== APZ42_032823 (DNA damage-binding protein 1) in Daphnia magna [A0A164LX96] ==

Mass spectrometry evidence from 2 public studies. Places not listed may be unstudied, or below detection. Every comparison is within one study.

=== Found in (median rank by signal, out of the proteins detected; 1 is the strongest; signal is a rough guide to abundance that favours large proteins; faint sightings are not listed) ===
  whole organism	rank 1100 of 2300 (1 study)
  gut	rank 1800 of 5000 (1 study)
  whole body	rank 1700 of 4400 (1 study)